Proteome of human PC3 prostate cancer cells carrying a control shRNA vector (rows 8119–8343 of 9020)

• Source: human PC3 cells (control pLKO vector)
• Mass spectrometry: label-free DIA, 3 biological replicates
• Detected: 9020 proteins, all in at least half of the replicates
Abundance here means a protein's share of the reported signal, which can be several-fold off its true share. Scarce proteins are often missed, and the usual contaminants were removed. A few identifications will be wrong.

• Contactin-1 (CNTN1) [Q12860]  2.8 ppm
• Rho guanine nucleotide exchange factor 17 (ARHGEF17) [Q96PE2]  2.8 ppm
• FH1/FH2 domain-containing protein 3 (FHOD3) [Q2V2M9]  2.8 ppm, seen in 2 of 3
• Uncharacterized protein MISP3 (MISP3) [Q96FF7]  2.8 ppm
• Zinc finger protein 317 (ZNF317) [Q96PQ6]  2.8 ppm, seen in 2 of 3
• Bromodomain and PHD finger-containing protein 3 (BRPF3) [Q9ULD4]  2.8 ppm
• Uncharacterized protein C19orf47 (C19orf47) [Q8N9M1]  2.8 ppm
• 2-5A-dependent ribonuclease (RNASEL) [Q05823]  2.8 ppm
• Rho family-interacting cell polarization regulator 2 (RIPOR2) [Q9Y4F9]  2.8 ppm
• N(6)-adenine-specific methyltransferase METTL4 (METTL4) [Q8N3J2]  2.8 ppm
• Protein tyrosine phosphatase type IVA 1 (PTP4A1) [Q93096]  2.8 ppm
• Pre-B-cell leukemia transcription factor 1 (PBX1) [P40424]  2.8 ppm
• Neurogenic locus notch homolog protein 3 (NOTCH3) [Q9UM47]  2.8 ppm
• Hyccin 2 (HYCC2) [Q8IXS8]  2.8 ppm
• Adenylate cyclase type 9 (ADCY9) [O60503]  2.8 ppm
• Cell cycle progression protein 1 (CCPG1) [Q9ULG6]  2.8 ppm
• U6 snRNA phosphodiesterase 1 (USB1) [Q9BQ65]  2.8 ppm, seen in 2 of 3
• Krueppel-like factor 12 (KLF12) [Q9Y4X4]  2.8 ppm
• Octanoyl-[acyl-carrier-protein]:protein N-octanoyltransferase LIPT2, mitochondrial (LIPT2) [A6NK58]  2.8 ppm
• Protein Jumonji (JARID2) [Q92833]  2.8 ppm
• Choline dehydrogenase, mitochondrial (CHDH) [Q8NE62]  2.8 ppm
• Zinc finger protein 564 (ZNF564) [Q8TBZ8]  2.8 ppm, seen in 2 of 3
• Zinc finger protein with KRAB and SCAN domains 8 (ZKSCAN8) [Q15776]  2.8 ppm, seen in 2 of 3
• X-linked retinitis pigmentosa GTPase regulator (RPGR) [Q92834]  2.8 ppm
• HMG box-containing protein 1 (HBP1) [O60381]  2.8 ppm
• Protein FAM193A (FAM193A) [P78312]  2.8 ppm
• Voltage-dependent calcium channel subunit alpha-2/delta-2 (CACNA2D2) [Q9NY47]  2.7 ppm
• B-cell lymphoma 6 protein (BCL6) [P41182]  2.7 ppm
• Tubulin polymerization-promoting protein (TPPP) [O94811]  2.7 ppm
• Aprataxin and PNK-like factor (APLF) [Q8IW19]  2.7 ppm
• BLOC-3 complex member HPS1 (HPS1) [Q92902]  2.7 ppm
• Serine/threonine-protein kinase PAK 3 (PAK3) [O75914]  2.7 ppm
• BBSome complex member BBS4 (BBS4) [Q96RK4]  2.7 ppm
• Protein O-mannosyl-transferase TMTC2 (TMTC2) [Q8N394]  2.7 ppm
• Small integral membrane protein 10-like protein 1 (SMIM10L1) [P0DMW3]  2.7 ppm, seen in 2 of 3
• Dynein axonemal heavy chain 1 (DNAH1) [Q9P2D7]  2.7 ppm
• Volume-regulated anion channel subunit LRRC8B (LRRC8B) [Q6P9F7]  2.7 ppm
• UPF0606 protein KIAA1549 (KIAA1549) [Q9HCM3]  2.7 ppm
• General transcription factor 3C polypeptide 6 (GTF3C6) [Q969F1]  2.7 ppm
• Syntaxin-1A (STX1A) [Q16623]  2.7 ppm
• Inhibin beta B chain (INHBB) [P09529]  2.7 ppm, seen in 2 of 3
• CDGSH iron-sulfur domain-containing protein 3, mitochondrial (CISD3) [P0C7P0]  2.7 ppm, seen in 2 of 3
• Transducin-like enhancer protein 2 (TLE2) [Q04725]  2.7 ppm
• Tastin (TROAP) [Q12815]  2.7 ppm, seen in 2 of 3
• POC1 centriolar protein homolog A (POC1A) [Q8NBT0]  2.7 ppm
• Dystrophia myotonica WD repeat-containing protein (DMWD) [Q09019]  2.7 ppm
• Sorting nexin-19 (SNX19) [Q92543]  2.7 ppm
• Ataxin-1-like (ATXN1L) [P0C7T5]  2.7 ppm
• Kelch domain-containing protein 1 (KLHDC1) [Q8N7A1]  2.7 ppm, seen in 2 of 3
• Lateral signaling target protein 2 homolog (ZFYVE28) [Q9HCC9]  2.7 ppm
• Mitochondrial fission process protein 1 (MTFP1) [Q9UDX5]  2.7 ppm, seen in 2 of 3
• Hormone-sensitive lipase (LIPE) [Q05469]  2.7 ppm
• Deubiquitinase DESI2 (DESI2) [Q9BSY9]  2.7 ppm
• Transforming growth factor beta regulator 1 (TBRG1) [Q3YBR2]  2.7 ppm
• UPF0462 protein C4orf33 (C4orf33) [Q8N1A6]  2.7 ppm
• F-box/LRR-repeat protein 3 (FBXL3) [Q9UKT7]  2.7 ppm
• Growth-regulated alpha protein (CXCL1) [P09341]  2.7 ppm
• Zinc finger protein 532 (ZNF532) [Q9HCE3]  2.7 ppm
• Transgelin (TAGLN) [Q01995]  2.7 ppm
• Three-prime repair exonuclease 1 (TREX1) [Q9NSU2]  2.7 ppm
• Retinitis pigmentosa 9 protein (RP9) [Q8TA86]  2.7 ppm
• Ubiquitin carboxyl-terminal hydrolase 35 (USP35) [Q9P2H5]  2.6 ppm
• Uncharacterized protein ZSWIM9 (ZSWIM9) [Q86XI8]  2.6 ppm
• Large neutral amino acids transporter small subunit 3 (SLC43A1) [O75387]  2.6 ppm
• Endosome-associated-trafficking regulator 1 (ENTR1) [Q96C92]  2.6 ppm
• Apoptosis regulatory protein Siva (SIVA1) [O15304]  2.6 ppm
• Lipoyl synthase, mitochondrial (LIAS) [O43766]  2.6 ppm
• Aldehyde oxidase (AOX1) [Q06278]  2.6 ppm
• Centrosomal protein of 152 kDa (CEP152) [O94986]  2.6 ppm
• Protein-arginine deiminase type-2 (PADI2) [Q9Y2J8]  2.6 ppm
• Mesoderm-specific transcript homolog protein (MEST) [Q5EB52]  2.6 ppm
• Protein KIBRA (WWC1) [Q8IX03]  2.6 ppm
• Sesquipedalian-1 (PHETA1) [Q8N4B1]  2.6 ppm
• RAD51-associated protein 1 (RAD51AP1) [Q96B01]  2.6 ppm
• Protocadherin-1 (PCDH1) [Q08174]  2.6 ppm
• Transcription factor SPT20 homolog (SUPT20H) [Q8NEM7]  2.6 ppm
• SCL-interrupting locus protein (STIL) [Q15468]  2.6 ppm
• Molybdenum cofactor biosynthesis protein 1 (MOCS1) [Q9NZB8]  2.6 ppm
• Arrestin domain-containing protein 3 (ARRDC3) [Q96B67]  2.6 ppm
• Neuron navigator 2 (NAV2) [Q8IVL1]  2.6 ppm
• Apoptosis-stimulating of p53 protein 1 (PPP1R13B) [Q96KQ4]  2.6 ppm
• DNA helicase MCM8 (MCM8) [Q9UJA3]  2.6 ppm
• Transmembrane and coiled-coil domain-containing protein 6 (TMCO6) [Q96DC7]  2.6 ppm
• Tyrosine-protein kinase RYK (RYK) [P34925]  2.6 ppm
• Adhesion G protein-coupled receptor A3 (ADGRA3) [Q8IWK6]  2.6 ppm
• Centrosomal protein of 120 kDa (CEP120) [Q8N960]  2.6 ppm
• E3 ubiquitin-protein ligase MARCHF7 (MARCHF7) [Q9H992]  2.6 ppm
• FAM193A [A0A1B0GVL4]  2.6 ppm
• Transducin-like enhancer protein 4 (TLE4) [Q04727]  2.6 ppm
• RILP-like protein 2 (RILPL2) [Q969X0]  2.6 ppm
• Regulator of G-protein signaling 19 (RGS19) [P49795]  2.6 ppm
• Anaphase-promoting complex subunit 11 (ANAPC11) [Q9NYG5]  2.6 ppm
• Glutaminase liver isoform, mitochondrial (GLS2) [Q9UI32]  2.6 ppm
• Transcriptional enhancer factor TEF-5 (TEAD3) [Q99594]  2.6 ppm, seen in 2 of 3
• Peptide chain release factor 1, mitochondrial (MTRF1) [O75570]  2.6 ppm
• Liprin-alpha-3 (PPFIA3) [O75145]  2.6 ppm
• Metastasis-associated in colon cancer protein 1 (MACC1) [Q6ZN28]  2.6 ppm
• Neuroligin-2 (NLGN2) [Q8NFZ4]  2.5 ppm
• Phosphatidylinositol 4-phosphate 5-kinase type-1 gamma (PIP5K1C) [O60331]  2.5 ppm
• Dehydrodolichyl diphosphate synthase complex subunit DHDDS (DHDDS) [Q86SQ9]  2.5 ppm
• Protein phosphatase 1D (PPM1D) [O15297]  2.5 ppm, seen in 2 of 3
• Calbindin (CALB1) [P05937]  2.5 ppm
• Platelet-derived growth factor subunit B (PDGFB) [P01127]  2.5 ppm
• DNA-binding protein SATB2 (SATB2) [Q9UPW6]  2.5 ppm, seen in 2 of 3
• DnaJ homolog subfamily B member 5 (DNAJB5) [O75953]  2.5 ppm
• Claspin (CLSPN) [Q9HAW4]  2.5 ppm, seen in 2 of 3
• ATP synthase subunit C lysine N-methyltransferase (ATPSCKMT) [Q6P4H8]  2.5 ppm
• B-cell scaffold protein with ankyrin repeats (BANK1) [Q8NDB2]  2.5 ppm
• Probable methyltransferase-like protein 25 (METTL25) [Q8N6Q8]  2.5 ppm
• Mitoferrin-2 (SLC25A28) [Q96A46]  2.5 ppm
• Gamma-parvin (PARVG) [Q9HBI0]  2.5 ppm
• Opioid growth factor receptor-like protein 1 (OGFRL1) [Q5TC84]  2.5 ppm
• mRNA decay activator protein ZFP36 (ZFP36) [P26651]  2.5 ppm
• SRR1-like protein (SRRD) [Q9UH36]  2.5 ppm, seen in 2 of 3
• DNA-directed DNA/RNA polymerase mu (POLM) [Q9NP87]  2.5 ppm
• Serine/threonine-protein kinase haspin (HASPIN) [Q8TF76]  2.5 ppm
• Transmembrane protein 62 (TMEM62) [Q0P6H9]  2.5 ppm
• Heparan-alpha-glucosaminide N-acetyltransferase (HGSNAT) [Q68CP4]  2.5 ppm
• Zinc finger protein 770 (ZNF770) [Q6IQ21]  2.5 ppm, seen in 2 of 3
• Transmembrane protein 44 (TMEM44) [Q2T9K0]  2.5 ppm
• Ena/VASP-like protein (EVL) [Q9UI08]  2.5 ppm
• Centromere-associated protein E (CENPE) [Q02224]  2.5 ppm
• TATA box-binding protein-associated factor RNA polymerase I subunit D (TAF1D) [Q9H5J8]  2.5 ppm, seen in 2 of 3
• Glucose-6-phosphate exchanger SLC37A1 (SLC37A1) [P57057]  2.5 ppm
• Kelch repeat and BTB domain-containing protein 6 (KBTBD6) [Q86V97]  2.5 ppm
• E3 ubiquitin-protein ligase RNF5 (RNF5) [Q99942]  2.5 ppm
• Dermatan-sulfate epimerase-like protein (DSEL) [Q8IZU8]  2.5 ppm
• Protein-lysine N-methyltransferase EEF2KMT (EEF2KMT) [Q96G04]  2.5 ppm
• Sodium channel modifier 1 (SCNM1) [Q9BWG6]  2.5 ppm
• Partitioning defective 3 homolog B (PARD3B) [Q8TEW8]  2.5 ppm
• Cysteine-rich DPF motif domain-containing protein 1 (CDPF1) [Q6NVV7]  2.5 ppm, seen in 2 of 3
• Sushi domain-containing protein 6 (SUSD6) [Q92537]  2.5 ppm, seen in 2 of 3
• Ribitol 5-phosphate transferase FKRP (FKRP) [Q9H9S5]  2.5 ppm
• Zinc finger and BTB domain-containing protein 7B (ZBTB7B) [O15156]  2.5 ppm, seen in 2 of 3
• snRNA-activating protein complex subunit 5 (SNAPC5) [O75971]  2.5 ppm, seen in 2 of 3
• Phospholipase ABHD3 (ABHD3) [Q8WU67]  2.5 ppm
• Telomeric repeat-binding factor 1 (TERF1) [P54274]  2.5 ppm
• UBX domain-containing protein 2A (UBXN2A) [P68543]  2.5 ppm
• BTB/POZ domain-containing adapter for CUL3-mediated RhoA degradation protein 2 (TNFAIP1) [Q13829]  2.5 ppm
• Regucalcin (RGN) [Q15493]  2.5 ppm
• Ligand-dependent nuclear receptor corepressor-like protein (LCORL) [Q8N3X6]  2.5 ppm
• Pleckstrin homology domain-containing family G member 2 (PLEKHG2) [Q9H7P9]  2.5 ppm
• Sphingosine kinase 2 (SPHK2) [Q9NRA0]  2.5 ppm
• Zinc finger protein 280D (ZNF280D) [Q6N043]  2.5 ppm
• E3 ubiquitin-protein ligase RNF19A (RNF19A) [Q9NV58]  2.5 ppm
• Sialin (SLC17A5) [Q9NRA2]  2.5 ppm
• Uncharacterized protein C1orf159 (C1orf159) [Q96HA4]  2.5 ppm
• Myc proto-oncogene protein (MYC) [P01106]  2.5 ppm
• Ubiquinol-cytochrome c reductase complex assembly factor 4 (UQCC4) [Q4G0I0]  2.4 ppm, seen in 2 of 3
• Guanine nucleotide-binding protein subunit beta-5 (GNB5) [O14775]  2.4 ppm, seen in 2 of 3
• Disrupted in schizophrenia 1 protein (DISC1) [Q9NRI5]  2.4 ppm
• Zinc finger protein 808 (ZNF808) [Q8N4W9]  2.4 ppm, seen in 2 of 3
• EEF1A lysine methyltransferase 4 (EEF1AKMT4) [P0DPD7]  2.4 ppm, seen in 2 of 3
• Amphiregulin (AREG) [P15514]  2.4 ppm
• Putative DENN domain-containing protein 10 B (DENND10P1) [Q6NSW5]  2.4 ppm
• DNA damage-regulated autophagy modulator protein 2 (DRAM2) [Q6UX65]  2.4 ppm, seen in 2 of 3
• Integral membrane protein DGCR2/IDD (DGCR2) [P98153]  2.4 ppm
• Tafazzin (TAFAZZIN) [Q16635]  2.4 ppm
• Serine/threonine-protein kinase N3 (PKN3) [Q6P5Z2]  2.4 ppm
• 2-phosphoxylose phosphatase 1 (PXYLP1) [Q8TE99]  2.4 ppm
• Tetratricopeptide repeat protein 39A (TTC39A) [Q5SRH9]  2.4 ppm
• E3 SUMO-protein ligase PIAS4 (PIAS4) [Q8N2W9]  2.4 ppm
• Phosphatidylinositol polyphosphate 5-phosphatase type IV (INPP5E) [Q9NRR6]  2.4 ppm
• B box and SPRY domain-containing protein (BSPRY) [Q5W0U4]  2.4 ppm, seen in 2 of 3
• Inhibin beta E chain (INHBE) [P58166]  2.4 ppm, seen in 2 of 3
• Ly6/PLAUR domain-containing protein 3 (LYPD3) [O95274]  2.4 ppm
• Bromodomain adjacent to zinc finger domain protein 2B (BAZ2B) [Q9UIF8]  2.4 ppm
• Serine/arginine-rich splicing factor 8 (SRSF8) [Q9BRL6]  2.4 ppm
• Mitochondrial dynamics protein MID49 (MIEF2) [Q96C03]  2.4 ppm
• Manganese-dependent ADP-ribose/CDP-alcohol diphosphatase (ADPRM) [Q3LIE5]  2.4 ppm
• Guanidino acid hydrolase, mitochondrial (AGMAT) [Q9BSE5]  2.4 ppm
• Zinc finger and SCAN domain-containing protein 26 (ZSCAN26) [Q16670]  2.4 ppm
• Protein bicaudal D homolog 1 (BICD1) [Q96G01]  2.4 ppm
• Protein THEMIS2 (THEMIS2) [Q5TEJ8]  2.4 ppm, seen in 2 of 3
• Polycomb group RING finger protein 5 (PCGF5) [Q86SE9]  2.4 ppm
• DNA excision repair protein ERCC-5 (ERCC5) [P28715]  2.4 ppm
• Secreted and transmembrane protein 1 (SECTM1) [Q8WVN6]  2.4 ppm
• Zinc finger protein 90 homolog (ZFP90) [Q8TF47]  2.4 ppm
• NADH-cytochrome b5 reductase 2 (CYB5R2) [Q6BCY4]  2.4 ppm
• Transcription factor E4F1 (E4F1) [Q66K89]  2.4 ppm
• Zinc finger protein 672 (ZNF672) [Q499Z4]  2.4 ppm
• Bifunctional methylenetetrahydrofolate dehydrogenase/cyclohydrolase 2, mitochondrial (MTHFD2L) [Q9H903]  2.4 ppm, seen in 2 of 3
• Period circadian protein homolog 1 (PER1) [O15534]  2.4 ppm
• Transmembrane protein 87B (TMEM87B) [Q96K49]  2.4 ppm
• Ubiquitin-associated and SH3 domain-containing protein A (UBASH3A) [P57075]  2.4 ppm, seen in 2 of 3
• Histone deacetylase 9 (HDAC9) [Q9UKV0]  2.4 ppm
• Centrosomal protein of 95 kDa (CEP95) [Q96GE4]  2.4 ppm
• von Willebrand factor D and EGF domain-containing protein (VWDE) [Q8N2E2]  2.4 ppm
• Cysteine sulfinic acid decarboxylase (CSAD) [Q9Y600]  2.4 ppm
• CCN family member 3 (CCN3) [P48745]  2.4 ppm
• Beta-secretase 2 (BACE2) [Q9Y5Z0]  2.4 ppm, seen in 2 of 3
• Protein Wnt-5a (WNT5A) [P41221]  2.4 ppm
• Centromere protein R (ITGB3BP) [Q13352]  2.4 ppm
• E3 ubiquitin-protein ligase RNF187 (RNF187) [Q5TA31]  2.4 ppm
• Myc-associated zinc finger protein (MAZ) [P56270]  2.4 ppm
• Outer dense fiber protein 2 (ODF2) [Q5BJF6]  2.4 ppm
• Centrosomal protein kizuna (KIZ) [Q2M2Z5]  2.4 ppm
• Zinc finger protein 444 (ZNF444) [Q8N0Y2]  2.4 ppm
• DNA-binding protein REPIN1 (REPIN1) [Q9BWE0]  2.4 ppm
• Cellular retinoic acid-binding protein 1 (CRABP1) [P29762]  2.3 ppm, seen in 2 of 3
• Shugoshin 1 (SGO1) [Q5FBB7]  2.3 ppm
• Gamma-secretase subunit APH-1B (APH1B) [Q8WW43]  2.3 ppm, seen in 2 of 3
• Ribonuclease 4 (RNASE4) [P34096]  2.3 ppm
• Cell division cycle-associated protein 3 (CDCA3) [Q99618]  2.3 ppm
• FYVE, RhoGEF and PH domain-containing protein 4 (FGD4) [Q96M96]  2.3 ppm
• SH3 domain-binding protein 2 (SH3BP2) [P78314]  2.3 ppm
• DNA repair protein RAD51 homolog 1 (RAD51) [Q06609]  2.3 ppm, seen in 2 of 3
• Fatty acid 2-hydroxylase (FA2H) [Q7L5A8]  2.3 ppm, seen in 2 of 3
• Amyloid beta precursor like protein 1 (APLP1) [P51693]  2.3 ppm
• Rap1 GTPase-activating protein 1 (RAP1GAP) [P47736]  2.3 ppm
• E3 ubiquitin-protein ligase FANCL (FANCL) [Q9NW38]  2.3 ppm
• Rho guanine nucleotide exchange factor 10-like protein (ARHGEF10L) [Q9HCE6]  2.3 ppm
• Transmembrane protein 40 (TMEM40) [Q8WWA1]  2.3 ppm
• Myeloid-associated differentiation marker (MYADM) [Q96S97]  2.3 ppm
• Neuferricin (CYB5D2) [Q8WUJ1]  2.3 ppm
• Jerky protein homolog (JRK) [O75564]  2.3 ppm, seen in 2 of 3
• Fanconi anemia core complex-associated protein 24 (FAAP24) [Q9BTP7]  2.3 ppm
• Intraflagellar transport protein 43 homolog (IFT43) [Q96FT9]  2.3 ppm
• Reversion-inducing cysteine-rich protein with Kazal motifs (RECK) [O95980]  2.3 ppm
• Ras-related protein Rab-40C (RAB40C) [Q96S21]  2.3 ppm
• Nucleolar protein 12 (NOL12) [Q9UGY1]  2.3 ppm, seen in 2 of 3
• Solute carrier family 22 member 23 (SLC22A23) [A1A5C7]  2.3 ppm
• Tyrosine-protein kinase receptor TYRO3 (TYRO3) [Q06418]  2.3 ppm
• E3 ubiquitin-protein ligase TRIM68 (TRIM68) [Q6AZZ1]  2.3 ppm
• Zinc finger protein 526 (ZNF526) [Q8TF50]  2.3 ppm, seen in 2 of 3